Title: Proteome of human iPSC-derived pancreatic β-like cell spheroids in organ-on-chip monoculture (rows 1–472 of 2360)

Pancreatic β-like cells differentiated from human induced pluripotent stem cells were aggregated into spheroids. The spheroids were grown alone in a microfluidic organ-on-chip device designed to link liver and pancreas tissues, without hepatocyte-like cells. Spheroids from independent chips were collected for whole-cell protein extraction and label-free proteomics.

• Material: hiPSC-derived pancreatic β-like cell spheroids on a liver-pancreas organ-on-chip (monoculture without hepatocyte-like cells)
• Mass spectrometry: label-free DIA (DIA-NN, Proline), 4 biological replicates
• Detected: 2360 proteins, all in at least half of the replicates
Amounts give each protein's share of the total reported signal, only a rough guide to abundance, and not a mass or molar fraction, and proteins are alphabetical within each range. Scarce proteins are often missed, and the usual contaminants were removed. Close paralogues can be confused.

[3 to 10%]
Gene	Description
CHGA	Chromogranin-A

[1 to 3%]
Gene	Protein name
ALDH1A1	Aldehyde dehydrogenase 1A1
GAPDH	Glyceraldehyde-3-phosphate dehydrogenase
GCG	Pro-glucagon
H2AC21	Histone H2A type 2-B
H2AX	Histone H2AX
H2BC26	Histone H2B type 3-B
HSP90AB1	Heat shock protein HSP 90-beta
HSP90B1	Endoplasmin
HSPA5	Endoplasmic reticulum chaperone BiP
KRT19	Keratin, type I cytoskeletal 19
KRT8	Keratin, type II cytoskeletal 8
TUBB2A	Tubulin beta-2A chain
YWHAH	14-3-3 protein eta

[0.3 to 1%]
Gene	Protein
ACTBL2	Beta-actin-like protein 2
ACTN4	Alpha-actinin-4
ALDH2	Aldehyde dehydrogenase, mitochondrial
ANXA5	Annexin A5
ANXA6	Annexin A6
ATP5F1A	ATP synthase F(1) complex subunit alpha, mitochondrial
ATP5F1B	ATP synthase F(1) complex subunit beta, mitochondrial
CALR	Calreticulin
CANX	Calnexin
CPE	Carboxypeptidase E
CTSD	Cathepsin D
DDC	Aromatic-L-amino-acid decarboxylase
DYNC1H1	Cytoplasmic dynein 1 heavy chain 1
EEF2	Elongation factor 2
ENO1	Alpha-enolase
EPHX1	Epoxide hydrolase 1
FBLN1	Fibulin-1
GDI2	Rab GDP dissociation inhibitor beta
GSN	Gelsolin
H1-2	Histone H1.2
H3-7	Histone H3-7
HNRNPA2B1	Heterogeneous nuclear ribonucleoproteins A2/B1
HSPA1A	Heat shock 70 kDa protein 1A
HSPD1	60 kDa heat shock protein, mitochondrial
KRT18	Keratin, type I cytoskeletal 18
NPM1	Nucleophosmin
P4HB	Protein disulfide-isomerase
PDIA3	Protein disulfide-isomerase A3
PGK1	Phosphoglycerate kinase 1
PKM	Pyruvate kinase PKM
PPIA	Peptidyl-prolyl cis-trans isomerase A
PPIB	Peptidyl-prolyl cis-trans isomerase B
PRDX2	Peroxiredoxin-2
SCGN	Secretagogin
SERPINF1	Pigment epithelium-derived factor
SFN	14-3-3 protein sigma
THBS1	Thrombospondin-1
TKT	Transketolase
TLN1	Talin-1
TPI1	Triosephosphate isomerase
VCL	Vinculin
VCP	Transitional endoplasmic reticulum ATPase

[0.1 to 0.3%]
Gene	Protein name
ACLY	ATP-citrate synthase
ACTN1	Alpha-actinin-1
AHCY	Adenosylhomocysteinase
ALDH1B1	Aldehyde dehydrogenase X, mitochondrial
ALDH9A1	4-trimethylaminobutyraldehyde dehydrogenase
ALDOA	Fructose-bisphosphate aldolase A
ANXA2	Annexin A2
APMAP	Adipocyte plasma membrane-associated protein
APOE	Apolipoprotein E
ARF5	ADP-ribosylation factor 5
ATP5F1C	ATP synthase F(1) complex subunit gamma, mitochondrial
ATP6V1A	V-type proton ATPase catalytic subunit A
CAP1	Adenylyl cyclase-associated protein 1
CCT2	T-complex protein 1 subunit beta
CCT4	T-complex protein 1 subunit delta
CCT8	T-complex protein 1 subunit theta
CFL1	Cofilin-1
CKB	Creatine kinase B-type
CKMT1A	Creatine kinase U-type, mitochondrial
CLIC1	Chloride intracellular channel protein 1
CNDP2	Cytosolic non-specific dipeptidase
COL1A1	Collagen alpha-1(I) chain
COL6A1	Collagen alpha-1(VI) chain
COPA	Coatomer subunit alpha
CYB5R3	NADH-cytochrome b5 reductase 3
DDX39A	ATP-dependent RNA helicase DDX39A
DHX9	ATP-dependent RNA helicase A
DPYSL2	Dihydropyrimidinase-related protein 2
DSP	Desmoplakin
EEF1G	Elongation factor 1-gamma
ERO1B	ERO1-like protein beta
ERP29	Endoplasmic reticulum resident protein 29
EZR	Ezrin
FASN	Fatty acid synthase
FKBP4	Peptidyl-prolyl cis-trans isomerase FKBP4
FLNA	Filamin-A
FLNB	Filamin-B
FN1	Fibronectin
GANAB	Neutral alpha-glucosidase AB
GDI1	Rab GDP dissociation inhibitor alpha
GOT2	Aspartate aminotransferase, mitochondrial
GPI	Glucose-6-phosphate isomerase
H1-5	Histone H1.5
HADHA	Trifunctional enzyme subunit alpha, mitochondrial
HADHB	Trifunctional enzyme subunit beta, mitochondrial
HINT1	Adenosine 5'-monophosphoramidase HINT1
HNRNPA3	Heterogeneous nuclear ribonucleoprotein A3
HNRNPC	Heterogeneous nuclear ribonucleoproteins C1/C2
HNRNPM	Heterogeneous nuclear ribonucleoprotein M
HNRNPU	Heterogeneous nuclear ribonucleoprotein U
HSPA9	Stress-70 protein, mitochondrial
HYOU1	Hypoxia up-regulated protein 1
IDH1	Isocitrate dehydrogenase [NADP] cytoplasmic
IDH2	Isocitrate dehydrogenase [NADP], mitochondrial
IGFBP3	Insulin-like growth factor-binding protein 3
KCTD12	BTB/POZ domain-containing protein KCTD12
KRT7	Keratin, type II cytoskeletal 7
LASP1	LIM and SH3 domain protein 1
LDHB	L-lactate dehydrogenase B chain
LMNA	Prelamin-A/C
LUM	Lumican
MDH1	Malate dehydrogenase, cytoplasmic
MDH2	Malate dehydrogenase, mitochondrial
MSN	Moesin
MYH10	Myosin-10
MYH9	Myosin-9
NCL	Nucleolin
NME1	Nucleoside diphosphate kinase A
NME2	Nucleoside diphosphate kinase B
NONO	Non-POU domain-containing octamer-binding protein
P0DOX8	Immunoglobulin lambda-1 light chain
PDIA4	Protein disulfide-isomerase A4
PDIA6	Protein disulfide-isomerase A6
PEBP1	Phosphatidylethanolamine-binding protein 1
PFN1	Profilin-1
PGAM1	Phosphoglycerate mutase 1
PGD	6-phosphogluconate dehydrogenase, decarboxylating
PGK2	Phosphoglycerate kinase 2
PLD3	5'-3' exonuclease PLD3
POSTN	Periostin
PRDX1	Peroxiredoxin-1
PRDX3	Thioredoxin-dependent peroxide reductase, mitochondrial
PRDX4	Peroxiredoxin-4
PRDX6	Peroxiredoxin-6
PRKCSH	Glucosidase 2 subunit beta
QDPR	Dihydropteridine reductase
RAB10	Ras-related protein Rab-10
RAB14	Ras-related protein Rab-14
RAB1A	Ras-related protein Rab-1A
RAB3B	Ras-related protein Rab-3B
RAB3D	Ras-related protein Rab-3D
RAB8A	Ras-related protein Rab-8A
RAB8B	Ras-related protein Rab-8B
RDX	Radixin
RPN1	Dolichyl-diphosphooligosaccharide--protein glycosyltransferase subunit 1
RPS4Y1	Small ribosomal subunit protein eS4, Y isoform 1
SCG3	Secretogranin-3
SERPING1	Plasma protease C1 inhibitor
SFPQ	Splicing factor, proline- and glutamine-rich
SLC25A3	Solute carrier family 25 member 3
SLC25A6	ADP/ATP translocase 3
SND1	Staphylococcal nuclease domain-containing protein 1
SOD1	Superoxide dismutase [Cu-Zn]
SSB	Lupus La protein
STIP1	Stress-induced-phosphoprotein 1
TALDO1	Transaldolase
TCP1	T-complex protein 1 subunit alpha
TPH1	Tryptophan 5-hydroxylase 1
TPM4	Tropomyosin alpha-4 chain
TUBAL3	Tubulin alpha chain-like 3
TUBB1	Tubulin beta-1 chain
TUBB6	Tubulin beta-6 chain
TXN	Thioredoxin
UBA1	Ubiquitin-like modifier-activating enzyme 1
UCHL1	Ubiquitin carboxyl-terminal hydrolase isozyme L1
VDAC1	Non-selective voltage-gated ion channel VDAC1
VDAC2	Non-selective voltage-gated ion channel VDAC2
VIL1	Villin-1
VIM	Vimentin
XRCC6	X-ray repair cross-complementing protein 6

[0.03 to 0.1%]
Gene	Protein
AARS1	Alanine--tRNA ligase, cytoplasmic
ACADVL	Very long-chain specific acyl-CoA dehydrogenase, mitochondrial
ACAT2	Acetyl-CoA acetyltransferase, cytosolic
ACO2	Aconitate hydratase, mitochondrial
ACTR1A	Alpha-centractin
ACTR1B	Beta-centractin
ADH5	Alcohol dehydrogenase class-3
AHCYL1	S-adenosylhomocysteine hydrolase-like protein 1
AHCYL2	Adenosylhomocysteinase 3
AIFM1	Apoptosis-inducing factor 1, mitochondrial
AK1	Adenylate kinase isoenzyme 1
AKR1A1	Aldo-keto reductase family 1 member A1
AKR1B1	Aldo-keto reductase family 1 member B1
ALDH18A1	Delta-1-pyrroline-5-carboxylate synthase
ALDH7A1	Alpha-aminoadipic semialdehyde dehydrogenase
ALYREF	THO complex subunit 4
AMY1B	Alpha-amylase 1B
ANP32A	Acidic leucine-rich nuclear phosphoprotein 32 family member A
ANXA4	Annexin A4
ANXA7	Annexin A7
AP1B1	AP-1 complex subunit beta-1
APEH	Acylamino-acid-releasing enzyme
ARCN1	Coatomer subunit delta
ARF4	ADP-ribosylation factor 4
ARHGAP1	Rho GTPase-activating protein 1
ARHGDIA	Rho GDP-dissociation inhibitor 1
ASAH1	Acid ceramidase
ASS1	Argininosuccinate synthase
ATP2A2	Sarcoplasmic/endoplasmic reticulum calcium ATPase 2
ATP2A3	Sarcoplasmic/endoplasmic reticulum calcium ATPase 3
ATP5PB	ATP synthase peripheral stalk subunit b, mitochondrial
ATP6V1B2	V-type proton ATPase subunit B, brain isoform
ATP6V1H	V-type proton ATPase subunit H
BASP1	Brain acid soluble protein 1
BCAP31	B-cell receptor-associated protein 31
C1QTNF3	Complement C1q tumor necrosis factor-related protein 3
CACNA2D1	Voltage-dependent calcium channel subunit alpha-2/delta-1
CAPN1	Calpain-1 catalytic subunit
CAPZA1	F-actin-capping protein subunit alpha-1
CAT	Catalase
CBR1	Carbonyl reductase [NADPH] 1
CBR3	Carbonyl reductase [NADPH] 3
CCT3	T-complex protein 1 subunit gamma
CCT5	T-complex protein 1 subunit epsilon
CCT6A	T-complex protein 1 subunit zeta
CCT6B	T-complex protein 1 subunit zeta-2
CCT7	T-complex protein 1 subunit eta
CHGB	Secretogranin-1
CKAP4	Cytoskeleton-associated protein 4
CLU	Clusterin
CMPK1	UMP-CMP kinase
COL1A2	Collagen alpha-2(I) chain
COL3A1	Collagen alpha-1(III) chain
COL5A1	Collagen alpha-1(V) chain
COPB1	Coatomer subunit beta
COPG1	Coatomer subunit gamma-1
COTL1	Coactosin-like protein
COX4I1	Cytochrome c oxidase subunit 4 isoform 1, mitochondrial
CP	Ceruloplasmin
CRMP1	Dihydropyrimidinase-related protein 1
CS	Citrate synthase, mitochondrial
CTNND1	Catenin delta-1
CTSA	Lysosomal protective protein
CTSB	Cathepsin B
CTTN	Src substrate cortactin
CYB5R1	NADH-cytochrome b5 reductase 1
DARS1	Aspartate--tRNA ligase, cytoplasmic
DCTN1	Dynactin subunit 1
DCTN2	Dynactin subunit 2
DDOST	Dolichyl-diphosphooligosaccharide--protein glycosyltransferase 48 kDa subunit
DDX1	ATP-dependent RNA helicase DDX1
DDX17	Probable ATP-dependent RNA helicase DDX17
DDX3X	ATP-dependent RNA helicase DDX3X
DDX3Y	ATP-dependent RNA helicase DDX3Y
DDX5	Probable ATP-dependent RNA helicase DDX5
DECR1	2,4-dienoyl-CoA reductase [(3E)-enoyl-CoA-producing], mitochondrial
DLD	Dihydrolipoyl dehydrogenase, mitochondrial
DLST	Dihydrolipoyllysine-residue succinyltransferase component of 2-oxoglutarate dehydrogenase complex, mitochondrial
DPP3	Dipeptidyl peptidase 3
DPP4	Dipeptidyl peptidase 4
DYNC1I2	Cytoplasmic dynein 1 intermediate chain 2
EEF1B2	Elongation factor 1-beta
ENO2	Gamma-enolase
EPB41L3	Band 4.1-like protein 3
EPRS1	Bifunctional glutamate/proline--tRNA ligase
ERO1A	ERO1-like protein alpha
ERP44	Endoplasmic reticulum resident protein 44
ETFA	Electron transfer flavoprotein subunit alpha, mitochondrial
ETFB	Electron transfer flavoprotein subunit beta
ETFDH	Electron transfer flavoprotein-ubiquinone oxidoreductase, mitochondrial
F10	Coagulation factor X
FARSB	Phenylalanine--tRNA ligase beta subunit
FH	Fumarate hydratase, mitochondrial
FKBP3	Peptidyl-prolyl cis-trans isomerase FKBP3
FLNC	Filamin-C
FTL	Ferritin light chain
FUBP1	Far upstream element-binding protein 1
G6PD	Glucose-6-phosphate 1-dehydrogenase
GAA	Lysosomal alpha-glucosidase
GARS1	Glycine--tRNA ligase
GCLC	Glutamate--cysteine ligase catalytic subunit
GFPT1	Glutamine--fructose-6-phosphate aminotransferase [isomerizing] 1
GGH	Gamma-glutamyl hydrolase
GLB1	Beta-galactosidase
GLUD1	Glutamate dehydrogenase 1, mitochondrial
GNAI2	Guanine nucleotide-binding protein G(i) subunit alpha-2
GNAI3	Guanine nucleotide-binding protein G(i) subunit alpha-3
GNAS	Guanine nucleotide-binding protein G(s) subunit alpha isoforms short
GOT1	Aspartate aminotransferase, cytoplasmic
GSR	Glutathione reductase, mitochondrial
GSTA2	Glutathione S-transferase A2
GSTM2	Glutathione S-transferase Mu 2
GSTM3	Glutathione S-transferase Mu 3
GSTP1	Glutathione S-transferase P
H1-1	Histone H1.1
HACD3	Very-long-chain (3R)-3-hydroxyacyl-CoA dehydratase 3
HARS1	Histidine--tRNA ligase, cytoplasmic
HEXB	Beta-hexosaminidase subunit beta
HGFAC	Hepatocyte growth factor activator serine protease
HIBCH	3-hydroxyisobutyryl-CoA hydrolase, mitochondrial
HNRNPD	Heterogeneous nuclear ribonucleoprotein D0
HNRNPDL	Heterogeneous nuclear ribonucleoprotein D-like
HNRNPF	Heterogeneous nuclear ribonucleoprotein F
HNRNPH1	Heterogeneous nuclear ribonucleoprotein H
HNRNPH2	Heterogeneous nuclear ribonucleoprotein H2
HNRNPH3	Heterogeneous nuclear ribonucleoprotein H3
HNRNPL	Heterogeneous nuclear ribonucleoprotein L
HNRNPR	Heterogeneous nuclear ribonucleoprotein R
HSD17B12	Very-long-chain 3-oxoacyl-CoA reductase
HSD17B4	Peroxisomal multifunctional enzyme type 2
HSPA4	Heat shock 70 kDa protein 4
IDH3A	Isocitrate dehydrogenase [NAD] subunit alpha, mitochondrial
IGF2BP1	Insulin-like growth factor 2 mRNA-binding protein 1
IGF2BP3	Insulin-like growth factor 2 mRNA-binding protein 3
IGF2R	Cation-independent mannose-6-phosphate receptor
IGFBP2	Insulin-like growth factor-binding protein 2
ILF2	Interleukin enhancer-binding factor 2
ILF3	Interleukin enhancer-binding factor 3
IMMT	MICOS complex subunit MIC60
IQGAP1	Ras GTPase-activating-like protein IQGAP1
KHDRBS1	KH domain-containing, RNA-binding, signal transduction-associated protein 1
KHSRP	Far upstream element-binding protein 2
KIF5B	Kinesin-1 heavy chain
KPNB1	Importin subunit beta-1
KRT20	Keratin, type I cytoskeletal 20
LCP1	Plastin-2
LDHA	L-lactate dehydrogenase A chain
LGALS3BP	Galectin-3-binding protein
LMAN1	Protein ERGIC-53
LMAN2	Vesicular integral-membrane protein VIP36
LMNB1	Lamin-B1
LMNB2	Lamin-B2
LRPPRC	Leucine-rich PPR motif-containing protein, mitochondrial
MACROH2A1	Core histone macro-H2A.1
MACROH2A2	Core histone macro-H2A.2
MANF	Mesencephalic astrocyte-derived neurotrophic factor
MAP1B	Microtubule-associated protein 1B
MAP4	Microtubule-associated protein 4
MAPRE1	Microtubule-associated protein RP/EB family member 1
MATR3	Matrin-3
MOGS	Mannosyl-oligosaccharide glucosidase
MST1	Hepatocyte growth factor-like protein
NARS1	Asparagine--tRNA ligase, cytoplasmic
NCAM1	Neural cell adhesion molecule 1
NIPSNAP1	Protein NipSnap homolog 1
NME2P1	Putative nucleoside diphosphate kinase
NNT	NAD(P) transhydrogenase, mitochondrial
NPEPPS	Puromycin-sensitive aminopeptidase
NSF	Vesicle-fusing ATPase
NUCB1	Nucleobindin-1
NUCB2	Nucleobindin-2
NUDC	Nuclear migration protein nudC
OGDH	2-oxoglutarate dehydrogenase complex component E1
OLA1	Obg-like ATPase 1
OTUB1	Ubiquitin thioesterase OTUB1
PA2G4	Proliferation-associated protein 2G4
PABPC4	Polyadenylate-binding protein 4
PAFAH1B1	Platelet-activating factor acetylhydrolase IB subunit beta
PARK7	Parkinson disease protein 7
PARP1	Poly [ADP-ribose] polymerase 1
PCBP2	Poly(rC)-binding protein 2
PCSK1	Neuroendocrine convertase 1
PDCD6IP	Programmed cell death 6-interacting protein
PFKM	ATP-dependent 6-phosphofructokinase, muscle type
PGRMC1	Membrane-associated progesterone receptor component 1
PHB2	Prohibitin-2
PLS3	Plastin-3
PPA1	Inorganic pyrophosphatase
PPP2R1A	Serine/threonine-protein phosphatase 2A 65 kDa regulatory subunit A alpha isoform
PRCP	Lysosomal Pro-X carboxypeptidase
PRKAR2A	cAMP-dependent protein kinase type II-alpha regulatory subunit
PRKDC	DNA-dependent protein kinase catalytic subunit
PROS1	Vitamin K-dependent protein S
PSMA1	Proteasome subunit alpha type-1
PSMA3	Proteasome subunit alpha type-3
PSMB5	Proteasome subunit beta type-5
PSMC1	26S proteasome regulatory subunit 4
PSMD1	26S proteasome non-ATPase regulatory subunit 1
PSMD2	26S proteasome non-ATPase regulatory subunit 2
PSMD3	26S proteasome non-ATPase regulatory subunit 3
PSME1	Proteasome activator complex subunit 1
PTBP1	Polypyrimidine tract-binding protein 1
PYGB	Glycogen phosphorylase, brain form
RAB12	Ras-related protein Rab-12
RAB2A	Ras-related protein Rab-2A
RAB35	Ras-related protein Rab-35
RAB4B	Ras-related protein Rab-4B
RAB7A	Ras-related protein Rab-7a
RAD23B	UV excision repair protein RAD23 homolog B
RARS1	Arginine--tRNA ligase, cytoplasmic
RBMX	RNA-binding motif protein, X chromosome
RBMXL1	RNA binding motif protein, X-linked-like-1
RBP1	Retinol-binding protein 1
RCN1	Reticulocalbin-1
RPL13	Large ribosomal subunit protein eL13
RPL14	Large ribosomal subunit protein eL14
RPL26L1	Ribosomal protein uL24-like
RPL3	Large ribosomal subunit protein uL3
RPL4	Large ribosomal subunit protein uL4
RPL5	Large ribosomal subunit protein uL18
RPL6	Large ribosomal subunit protein eL6
RPL7	Large ribosomal subunit protein uL30
RPL9	Large ribosomal subunit protein uL6
RPLP2	Large ribosomal subunit protein P2
RPN2	Dolichyl-diphosphooligosaccharide--protein glycosyltransferase subunit 2
RPS2	Small ribosomal subunit protein uS5
RRBP1	Ribosome-binding protein 1
RTCB	RNA-splicing ligase RtcB homolog
RTN4	Reticulon-4
RTRAF	RNA transcription, translation and transport factor protein
SARM1	NAD(+) hydrolase SARM1
SARS1	Serine--tRNA ligase, cytoplasmic
SCARB2	Lysosome membrane protein 2
SCG2	Secretogranin-2
SCP2	Sterol carrier protein 2
SEC22B	Vesicle-trafficking protein SEC22b
SEC31A	Protein transport protein Sec31A
SEPTIN9	Septin-9
SERBP1	SERPINE1 mRNA-binding protein 1
SERPINA10	Protein Z-dependent protease inhibitor
SERPINH1	Serpin H1
SET	Protein SET
SGPL1	Sphingosine-1-phosphate lyase 1
SLC25A1	Tricarboxylate transport protein, mitochondrial
SLC25A12	Electrogenic aspartate/glutamate antiporter SLC25A12, mitochondrial
SLC25A13	Electrogenic aspartate/glutamate antiporter SLC25A13, mitochondrial
SLC25A4	ADP/ATP translocase 1
SLC3A2	Amino acid transporter heavy chain SLC3A2
SOD2	Superoxide dismutase [Mn], mitochondrial
SORD	Sorbitol dehydrogenase
SPTAN1	Spectrin alpha chain, non-erythrocytic 1
SPTBN1	Spectrin beta chain, non-erythrocytic 1
ST13	Hsc70-interacting protein
STARD10	START domain-containing protein 10
STMN2	Stathmin-2
STRAP	Serine-threonine kinase receptor-associated protein
SUCLA2	Succinate--CoA ligase [ADP-forming] subunit beta, mitochondrial
SYNCRIP	Heterogeneous nuclear ribonucleoprotein Q
TAGLN2	Transgelin-2
TARS1	Threonine--tRNA ligase 1, cytoplasmic
TBCA	Tubulin-specific chaperone A
TFG	Protein TFG
TGFBI	Transforming growth factor-beta-induced protein ig-h3
TMED10	Transmembrane emp24 domain-containing protein 10
TMED4	Transmembrane emp24 domain-containing protein 4
TPP1	Tripeptidyl-peptidase 1
TRAP1	Heat shock protein 75 kDa, mitochondrial
TUFM	Elongation factor Tu, mitochondrial
TXNDC17	Thioredoxin domain-containing protein 17
TXNRD1	Thioredoxin reductase 1, cytoplasmic
UGDH	UDP-glucose 6-dehydrogenase
USO1	General vesicular transport factor p115
VAPA	Vesicle-associated membrane protein-associated protein A
VAPB	Vesicle-associated membrane protein-associated protein B/C
VARS1	Valine--tRNA ligase
VAT1	Synaptic vesicle membrane protein VAT-1 homolog
VDAC3	Non-selective voltage-gated ion channel VDAC3
VGF	Neurosecretory protein VGF
WDR1	WD repeat-containing protein 1
WFS1	Wolframin
XRCC5	X-ray repair cross-complementing protein 5
YARS1	Tyrosine--tRNA ligase, cytoplasmic

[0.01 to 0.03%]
Gene	Protein name
C1QBP	Complement component 1 Q subcomponent-binding protein, mitochondrial
FTH1	Ferritin heavy chain
GCH1	GTP cyclohydrolase 1
HARS2	Histidine--tRNA ligase, mitochondrial
KTN1	Kinectin
LSS	Lanosterol synthase
MARCKS	Myristoylated alanine-rich C-kinase substrate
MARS1	Methionine--tRNA ligase, cytoplasmic
PNP	Purine nucleoside phosphorylase
POR	NADPH--cytochrome P450 reductase
PSMD6	26S proteasome non-ATPase regulatory subunit 6
PTGR1	Prostaglandin reductase 1
TXNDC5	Thioredoxin domain-containing protein 5
USP5	Ubiquitin carboxyl-terminal hydrolase 5

Secretory-granule and neuroendocrine proteins rank high, including chromogranin-A, carboxypeptidase E, secretagogin and aromatic-L-amino-acid decarboxylase. Pro-glucagon is also prominent, so the spheroids likely hold glucagon-expressing endocrine cells as well as β-like cells, as is common in stem-cell-derived islet cultures. Keratins 8, 18 and 19 are abundant too, pointing to a ductal-like epithelial component.